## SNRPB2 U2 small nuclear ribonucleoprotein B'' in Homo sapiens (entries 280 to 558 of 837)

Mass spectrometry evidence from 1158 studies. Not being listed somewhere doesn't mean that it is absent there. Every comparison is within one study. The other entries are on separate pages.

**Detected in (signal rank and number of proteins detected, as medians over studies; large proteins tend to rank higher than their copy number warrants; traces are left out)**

• LNCaP-abl cells [rank 900 of 1900 (1 study)]
• iPSC-derived neurons [rank 1700 of 6800 (6 studies, 710 to 2500)]
• 1411H cells [rank 960 of 2100 (1 study)]
• OECM-1 cells [rank 1700 of 6700 (1 study)]
• IMR-32 cells [rank 1200 of 3200 (1 study)]
• peripheral blood leukemia cells [rank 1600 of 5600 (3 studies, 1300 to 1800)]
• NBL-S cells [rank 1300 of 3900 (1 study)]
• P12-ICHIKAWA cells [rank 1200 of 3300 (1 study)]
• GSC456 glioblastoma stem cells [rank 1800 of 7000 (1 study)]
• Caco-2 cells [rank 1500 of 4900 (6 studies, 850 to 3000)]
• A549 cells (Homo sapiens with Simian adenovirus Y25 with Severe acute respiratory syndrome coronavirus 2) [rank 1700 of 6400 (1 study)]
• HPNE cells [rank 1500 of 4900 (1 study)]
• SCC-25 cells [rank 1200 of 3300 (1 study)]
• prostate cancer organoids [rank 1800 of 7100 (1 study)]
• thymus [rank 1200 of 3100 (1 study)]
• Calu-3 cells [rank 1900 of 7400 (2 studies, 1700 to 2000)]
• aortic endothelial cells [rank 1700 of 6100 (2 studies, 1500 to 1800)]
• 22Rv1 cells [rank 1500 of 5100 (9 studies, middle half 830 to 1900)]
• RPMI-8226 cells [rank 1700 of 6200 (2 studies, 1500 to 1900)]
• urothelial cells (Homo sapiens with BK polyomavirus) [rank 1900 of 7500 (1 study)]
• LN-18 cells [rank 1000 of 2300 (1 study)]
• MIA PaCa-2 cells [rank 1600 of 5200 (9 studies, middle half 1100 to 1600)]
• PSN1 cells [rank 2000 of 8900 (1 study)]
• NLF cells [rank 1300 of 3600 (1 study)]
• lung endothelial cells [rank 2000 of 8500 (1 study)]
• SUM159PT cells [rank 1600 of 5500 (5 studies, 910 to 3700)]
• iPSC-derived astrocytes (Homo sapiens with JC polyomavirus) [rank 1900 of 7600 (1 study)]
• renal proximal tubular epithelial cells [rank 1900 of 7500 (1 study)]
• kidney endothelial cells [rank 2000 of 8500 (1 study)]
• SUP-T1 cells [rank 1100 of 2700 (2 studies, 800 to 1500)]
• SK-OV-3 cells [rank 1400 of 4400 (4 studies, 860 to 1900)]
• LGG275 astrocytoma cells [rank 1600 of 5300 (1 study)]
• Huh1 cells [rank 1700 of 5900 (2 studies, 1500 to 1900)]
• CCRF-CEM cells [rank 1300 of 3600 (1 study)]
• LN-229 cells [rank 1200 of 2900 (1 study)]
• MDA-MB-231 cells [rank 1500 of 4800 (30 studies, middle half 1200 to 2000)]
• teratoma [rank 1300 of 3400 (1 study)]
• medulloblastoma [rank 1900 of 7700 (2 studies, 1400 to 2400)]
• N/TERT keratinocytes [rank 1500 of 4700 (1 study)]
• NCI-H1650 cells [rank 1300 of 3300 (1 study)]
• fibroblasts [rank 1700 of 5700 (6 studies, 820 to 3000)]
• RPE1 cells [rank 1400 of 3800 (4 studies, 1200 to 1900)]
• SNU-423 cells [rank 1800 of 6600 (1 study)]
• pancreatic ductal adenocarcinoma cells [rank 840 of 1400 (1 study)]
• MOLT-16 cells [rank 1300 of 3400 (1 study)]
• RD cells (Homo sapiens with Enterovirus A71) [rank 1100 of 2600 (1 study)]
• EBC-1 cells [rank 1600 of 5000 (2 studies, 1300 to 1800)]
• luminal progenitor cells [rank 1700 of 5800 (1 study)]
• SK-N-SH cells (Homo sapiens with Severe acute respiratory syndrome coronavirus 2) [rank 1500 of 4600 (1 study)]
• colon [rank 1500 of 4300 (4 studies, 150 to 2100)]
• pluripotent stem cell-derived neurons [rank 1400 of 4100 (1 study)]
• colorectal cancer organoids [rank 1800 of 6200 (3 studies, 1500 to 2100)]
• BT-474 cells [rank 1700 of 6100 (3 studies, 1300 to 2300)]
• esophageal epithelium [rank 1100 of 2500 (1 study)]
• naive pluripotent stem cells [rank 1500 of 4300 (1 study)]
• CD3+ T cells [rank 1300 of 3100 (1 study)]
• H1299 cells [rank 1900 of 7300 (3 studies, 1900 to 2600)]
• HK-2 cells [rank 1500 of 4600 (2 studies, 1200 to 1900)]
• NT2-D1 cells [rank 1600 of 4800 (1 study)]
• stem cell-derived islets [rank 1600 of 4700 (1 study)]
• renal proximal tubular epithelial cells (Homo sapiens with BK polyomavirus) [rank 2000 of 7500 (1 study)]
• mammary epithelial and breast cancer cell lines [rank 1500 of 4300 (1 study)]
• Burkitt lymphoma tumor [rank 1600 of 4900 (1 study)]
• chronic lymphocytic leukemia cells [rank 1400 of 3800 (3 studies, 890 to 1600)]
• urothelial cells [rank 2000 of 7500 (1 study)]
• iPSC-derived midbrain dopaminergic neurons [rank 1900 of 6800 (2 studies, 1200 to 2600)]
• PL45 cells [rank 1100 of 2500 (1 study)]
• LX-2 cells [rank 2000 of 7300 (2 studies, 1900 to 2000)]
• exocrine pancreas [rank 1800 of 5800 (2 studies, 1200 to 2300)]
• ReN-derived astrocytes [rank 1100 of 2300 (1 study)]
• pancreatic tumor [rank 2100 of 8200 (2 studies, 1200 to 3000)]
• AsPC-1 cells [rank 1500 of 4000 (3 studies, 1400 to 3300)]
• Hs 578T cells [rank 1700 of 5600 (2 studies, 1400 to 2100)]
• valve interstitial cells [rank 2000 of 7600 (1 study)]
• SeAx cells [rank 1400 of 3500 (1 study)]
• HSB-2 cells [rank 1300 of 3300 (1 study)]
• lung [rank 1600 of 4700 (7 studies, 360 to 2200)]
• liver endothelial cells [rank 2100 of 8400 (1 study)]
• PNT1A cells [rank 1700 of 5300 (1 study)]
• HUVEC [rank 1900 of 6500 (5 studies, 1100 to 4500)]
• Capan-2 cells [rank 1200 of 2400 (3 studies, 1100 to 1500)]
• adipose-derived stem cells [rank 1300 of 3100 (1 study)]
• liver sinusoidal endothelial cells [rank 1900 of 6800 (1 study)]
• BT-549 cells [rank 1800 of 5900 (4 studies, 1200 to 2300)]
• 2102Ep cells [rank 1300 of 3200 (1 study)]
• neuroepithelial stem cells [rank 1300 of 3200 (1 study)]
• placenta [rank 1200 of 2500 (1 study)]
• RERF-LC-KJ cells [rank 1400 of 3300 (1 study)]
• Calu-3 cells (Homo sapiens with Severe acute respiratory syndrome coronavirus 2) [rank 2000 of 7400 (4 studies, 1500 to 2500)]
• Hep3B2.1-7 cells [rank 1900 of 6600 (1 study)]
• EA.hy926 cells [rank 2100 of 7900 (2 studies, 1900 to 2400)]
• iPSC-derived neural cells [rank 2200 of 8300 (1 study)]
• MDA-MB-468 cells [rank 1700 of 5400 (4 studies, 920 to 2400)]
• pancreatic cancer cell lines [rank 1400 of 3500 (1 study)]
• microglia [rank 2000 of 7200 (1 study)]
• ACH-3P cells [rank 1200 of 2600 (1 study)]
• NB4 cells [rank 1700 of 4900 (2 studies, 980 to 2400)]
• U2OS cells [rank 1700 of 5000 (17 studies, middle half 1500 to 2000)]
• testis [rank 1800 of 5700 (1 study)]
• brain microvascular endothelial cells [rank 1700 of 4900 (5 studies, 1600 to 2600)]
• U-87 MG cells [rank 2100 of 7900 (2 studies, 1400 to 2800)]
• breast tumor [rank 1600 of 4600 (5 studies, 1300 to 2300)]
• LUHMES cells [rank 1700 of 4700 (2 studies, 1100 to 2200)]
• AGS cells [rank 1800 of 5300 (3 studies, 1800 to 2100)]
• SCaBER cells [rank 1800 of 5400 (1 study)]
• HPB-ALL cells [rank 1400 of 3200 (1 study)]
• umbilical cord blood [rank 1100 of 2200 (1 study)]
• PEER cells [rank 1400 of 3400 (1 study)]
• differentiated neurons [rank 1400 of 3200 (1 study)]
• cardiac endothelial cells [rank 2200 of 8400 (1 study)]
• Caco-2 cells (Homo sapiens with Severe acute respiratory syndrome coronavirus 2) [rank 1700 of 5100 (4 studies, 1600 to 2100)]
• pancreatic stellate cells [rank 1600 of 4200 (1 study)]
• ALL-SIL cells [rank 1400 of 3300 (1 study)]
• HFFF-TERT fibroblasts (Homo sapiens with Human betaherpesvirus 5) [rank 2100 of 7000 (2 studies, 1400 to 2700)]
• H1944 cells [rank 1300 of 2700 (1 study)]
• blood outgrowth endothelial cells [rank 2300 of 8300 (1 study)]
• choroid plexus organoids [rank 2000 of 6300 (1 study)]
• U1 cells (Homo sapiens with Human immunodeficiency virus 1) [rank 2000 of 6400 (1 study)]
• CD34+ bone marrow cells [rank 1600 of 4100 (1 study)]
• spleen [rank 1400 of 3200 (1 study)]
• SK-BR-3 cells [rank 1700 of 4500 (2 studies, 1600 to 1700)]
• endothelial cells [rank 1600 of 4300 (1 study)]
• monocytes [rank 1300 of 2900 (4 studies, 1200 to 1600)]
• SK-MEL-239 cells [rank 1700 of 4700 (1 study)]
• cortical neurons [rank 1200 of 2200 (1 study)]
• SUIT-2 cells [rank 1200 of 2300 (2 studies, 1100 to 1300)]
• HPAC cells [rank 1100 of 2000 (1 study)]
• H9 embryonic stem cells [rank 1700 of 4600 (1 study)]
• tumor [rank 2000 of 6200 (1 study)]
• thyroid [rank 1100 of 1900 (1 study)]
• MO3.13 cells [rank 1100 of 2000 (3 studies, 850 to 1200)]
• osteosarcoma cells [rank 2100 of 7100 (1 study)]
• cardiac organoids [rank 1800 of 5200 (2 studies, 1200 to 2500)]
• DLD-1 cells [rank 1600 of 3800 (9 studies, middle half 1300 to 1700)]
• proximal tubular epithelial cells [rank 2000 of 6400 (1 study)]
• HPDE cells [rank 1300 of 2500 (1 study)]
• MKN cells [rank 1200 of 2200 (1 study)]
• monocytes (Homo sapiens with Zika virus) [rank 1400 of 2800 (1 study)]
• astrocytes [rank 1600 of 4000 (3 studies, 1500 to 2200)]
• ERα-CALUX cells [rank 1700 of 4700 (1 study)]
• KMS-34 cells [rank 1700 of 4700 (1 study)]
• C-28/I2 cells [rank 1600 of 3800 (1 study)]
• urinary bladder [rank 1000 of 1600 (1 study)]
• OE33 cells [rank 1700 of 4600 (2 studies)]
• endothelial colony forming cells [rank 2300 of 8300 (1 study)]
• pancreatic cancer cells [rank 2000 of 6300 (3 studies, 2000 to 3800)]
• skin [rank 1900 of 5200 (3 studies, 1500 to 2400)]
• lung tumor [rank 1900 of 5700 (4 studies, 1700 to 3000)]
• LM3 cells [rank 1900 of 5300 (1 study)]
• HGEK-16 gingival keratinocytes [rank 1400 of 3100 (1 study)]
• stratum corneum [rank 1500 of 3500 (1 study)]
• HEK293T cells (Homo sapiens with Severe acute respiratory syndrome coronavirus 2) [rank 1900 of 5200 (1 study)]
• dermal fibroblasts [rank 2000 of 5700 (8 studies, middle half 1600 to 2500)]
• HMC3 cells [rank 2300 of 8100 (2 studies, 2100 to 2600)]
• LOUCY cells [rank 1600 of 3600 (1 study)]
• C3A cells [rank 1500 of 3400 (1 study)]
• Huh7 cells (Homo sapiens with Poliovirus) [rank 1100 of 1800 (1 study)]
• umbilical vein endothelial cells [rank 1900 of 5400 (5 studies, 1200 to 2600)]
• hTERT RPE-1 cells [rank 2200 of 7100 (3 studies, 1800 to 3500)]
• keratinocytes [rank 1600 of 4000 (5 studies, 1200 to 2300)]
• T2 cells [rank 1800 of 4700 (1 study)]
• limbal epithelial stem cells [rank 1700 of 4100 (1 study)]
• JSQ-3 cells [rank 1500 of 3300 (1 study)]
• lymphoblastoid cells [rank 1600 of 3600 (2 studies, 1500 to 1600)]
• KARPAS-45 cells [rank 1500 of 3400 (1 study)]
• iPSC-derived neural stem cells (Homo sapiens with Zika virus) [rank 1000 of 1500 (1 study)]
• naive T cells [rank 1900 of 5400 (1 study)]
• giant cell tumor of bone cells [rank 2200 of 7000 (1 study)]
• H226 cells [rank 1500 of 3100 (1 study)]
• Ishikawa cells [rank 1900 of 5400 (2 studies, 1800 to 2100)]
• lung microvascular endothelial cells [rank 1800 of 4600 (1 study)]
• liver metastasis [rank 2200 of 7000 (1 study)]
• Caki-1 cells [rank 1400 of 2800 (2 studies, 1300 to 1500)]
• NUGC cells [rank 1300 of 2200 (1 study)]
• BxPC-3 cells [rank 1300 of 2400 (1 study)]
• hepatocyte-like cells [rank 1500 of 3300 (1 study)]
• HFF-1 cells [rank 1800 of 4700 (4 studies, 1300 to 2200)]
• neutrophils [rank 1500 of 3100 (4 studies, 610 to 2100)]
• SW1463 cells [rank 2500 of 8600 (1 study)]
• tumor pericytes [rank 2000 of 5600 (1 study)]
• activated CD4+ T cells [rank 1600 of 3400 (1 study)]
• HGEK-16 gingival keratinocytes (Homo sapiens with Aggregatibacter actinomycetemcomitans) [rank 1500 of 3300 (1 study)]
• EGI-1 cells [rank 2000 of 5800 (1 study)]
• 786-O cells [rank 1100 of 1600 (1 study)]
• A673 cells [rank 2100 of 5900 (2 studies, 1900 to 2300)]
• low-density neutrophils [rank 1500 of 3200 (1 study)]
• B-ALL cells [rank 1200 of 1800 (1 study)]
• enteroids [rank 2200 of 6300 (1 study)]
• CFPAC-1 cells [rank 1300 of 2200 (2 studies, 1200 to 1400)]
• vertebra [rank 2000 of 5700 (1 study)]
• OKF6/TERT1 cells [rank 1700 of 4100 (1 study)]
• SK-N-SH cells (Homo sapiens with West Nile virus) [rank 1500 of 3200 (1 study)]
• pelvis [rank 2000 of 5400 (1 study)]
• vertebra bone marrow [rank 2000 of 5400 (1 study)]
• HepAD38 cells [rank 1800 of 4400 (1 study)]
• K029A cells [rank 2200 of 6600 (1 study)]
• SCC13 cells [rank 1800 of 4400 (1 study)]
• T47D cells [rank 1900 of 4800 (5 studies, 1500 to 2400)]
• SK-N-SH cells [rank 1600 of 3300 (1 study)]
• 1321N1 cells [rank 2900 of 11000 (1 study)]
• kidney [rank 1500 of 3000 (3 studies, 920 to 1900)]
• colon mucosa [rank 1900 of 4600 (2 studies, 1400 to 2300)]
• exocrine pancreas parenchyma [rank 1400 of 2500 (1 study)]
• OVCAR-8 cells [rank 2200 of 6300 (2 studies, 1000 to 3400)]
• cultured adipocytes [rank 2200 of 6000 (1 study)]
• cortical organoids [rank 2000 of 4900 (4 studies, 1800 to 2200)]
• PeTa cells [rank 1700 of 3700 (1 study)]
• HGEK-16 gingival keratinocytes (Homo sapiens with Aggregatibacter aphrophilus) [rank 1600 of 3300 (1 study)]
• midbrain organoids [rank 2200 of 6300 (1 study)]
• kidney organoids [rank 1700 of 3800 (2 studies, 840 to 2700)]
• Hs 766T cells [rank 1300 of 2100 (1 study)]
• BJ-5ta cells [rank 2300 of 6400 (1 study)]
• SGBS preadipocytes [rank 1400 of 2600 (1 study)]
• SK-N-SH cells (Homo sapiens with Japanese encephalitis virus) [rank 1600 of 3200 (1 study)]
• bone marrow leukemic blasts [rank 1300 of 2200 (1 study)]
• H4 neuroglioma cells [rank 1700 of 3500 (1 study)]
• granulosa cells [rank 1900 of 4600 (3 studies, 920 to 2600)]
• intracellular in epithelial cells (Pseudomonas aeruginosa with Homo sapiens) [rank 1800 of 4200 (1 study)]
• iPSC-derived microglia [rank 2300 of 6700 (2 studies, 2000 to 2700)]
• HFFF2 cells [rank 2300 of 6700 (1 study)]
• skin-derived mast cells [rank 1800 of 4100 (1 study)]
• epidermis [rank 1500 of 2600 (1 study)]
• 1BR3-hTERT cells [rank 2500 of 7400 (1 study)]
• A431/CCKBR cells [rank 1700 of 3500 (1 study)]
• coronary artery endothelial cells [rank 1600 of 3100 (3 studies, 1400 to 1800)]
• WPMY-1 cells [rank 1600 of 3100 (1 study)]
• bronchial epithelial cells [rank 1900 of 4600 (2 studies, 1600 to 2300)]
• DU145 cells [rank 2300 of 6200 (2 studies, 2200 to 2300)]
• KGN cells [rank 1800 of 4100 (3 studies, 1300 to 2100)]
• glioblastoma stem cells [rank 1600 of 2900 (2 studies, 1000 to 2100)]
• tumor interstitial fluid [rank 1400 of 2200 (1 study)]
• HFF-1 cells (Homo sapiens with Human betaherpesvirus 5) [rank 2100 of 5100 (1 study)]
• colorectal adenoma [rank 2100 of 5200 (2 studies, 1900 to 2300)]
• BT12 cells [rank 1400 of 2400 (1 study)]
• HFFF2 cells (Homo sapiens with Human betaherpesvirus 5) [rank 2400 of 6800 (1 study)]
• SW48 cells [rank 1700 of 3400 (1 study)]
• Huh-7 Lunet cells [rank 1500 of 2700 (1 study)]
• pancreatic islets [rank 2000 of 4700 (3 studies, 1200 to 2300)]
• rectal cancer [rank 1800 of 4000 (1 study)]
• iPSC-derived endothelial cells [rank 2400 of 6700 (1 study)]
• Panc 10.05 cells [rank 2200 of 5500 (1 study)]
• cardiac fibroblasts [rank 1800 of 3900 (1 study)]
• breast [rank 1800 of 3600 (2 studies, 980 to 2500)]
• U251 cells [rank 2200 of 5400 (3 studies, 2100 to 2200)]
• UM-UC-3 cells [rank 1900 of 4100 (2 studies, 1800 to 2000)]
• bone marrow mesenchymal progenitor cells [rank 1700 of 3500 (1 study)]
• CHLA-266 cells [rank 1500 of 2700 (1 study)]
• fibroblasts (Homo sapiens with Human betaherpesvirus 5) [rank 2400 of 6900 (1 study)]
• NB1 cells [rank 2700 of 8300 (2 studies, 1700 to 3700)]
• esophagus [rank 2000 of 4600 (2 studies, 1900 to 2200)]
• iPSC-derived midbrain progenitor cells [rank 2400 of 6700 (1 study)]
• dermal microvascular endothelial cells [rank 2400 of 6700 (2 studies, 1900 to 3000)]
• induced regulatory T cells [rank 1800 of 3500 (1 study)]
• meibomian gland carcinoma cells [rank 1800 of 3800 (1 study)]
• epithelial cells [rank 1600 of 2900 (1 study)]
• HFFF-TERT fibroblasts (Homo sapiens with Vaccinia virus) [rank 2500 of 6900 (2 studies, 2400 to 2600)]
• induced hepatocytes [rank 2300 of 5900 (1 study)]
• KBM-7 cells [rank 2600 of 7500 (1 study)]
• neural stem cell spheroids [rank 1500 of 2600 (1 study)]
• QH cells [rank 1800 of 3500 (1 study)]
• A549-hACE2 cells (Homo sapiens with Severe acute respiratory syndrome coronavirus 2) [rank 2500 of 6700 (1 study)]
• glioblastoma cells [rank 2400 of 6400 (5 studies, 740 to 3000)]
• BeWo b30 cells [rank 1900 of 4000 (1 study)]
• kidney cortex [rank 2400 of 6200 (1 study)]
• skin fibroblasts [rank 2000 of 4500 (6 studies, 1700 to 3000)]
• A549-hACE2 cells [rank 2500 of 6700 (1 study)]
• HGEK-16 gingival keratinocytes (Homo sapiens with Aggregatibacter aphrophilus with Aggregatibacter actinomycetemcomitans) [rank 1800 of 3300 (1 study)]
• cerebellum [rank 1900 of 3800 (2 studies, 1200 to 2600)]
• skin mast cells [rank 1700 of 2900 (1 study)]
• MCF7-TR cells [rank 1700 of 3100 (1 study)]
• cancer cell lines [rank 2600 of 6900 (2 studies)]
• SQ20B cells [rank 1800 of 3200 (1 study)]
• bronchial epithelial cells (Homo sapiens with Severe acute respiratory syndrome coronavirus 2) [rank 2300 of 5400 (1 study)]
• PANC-1 and stellate cell co-culture [rank 1500 of 2200 (1 study)]
• intestinal organoid monolayers (Homo sapiens with microbial community) [rank 2500 of 6300 (1 study)]
• fibroblasts (Homo sapiens with human cytomegalovirus) [rank 2500 of 6600 (1 study)]
• HFFF-TERT fibroblasts [rank 2600 of 6900 (2 studies, 2500 to 2700)]
• neuroblastoma cells [rank 1600 of 2700 (2 studies, 670 to 2600)]
• bronchial epithelial cells (Homo sapiens with Severe acute respiratory syndrome-related coronavirus) [rank 2300 of 5400 (1 study)]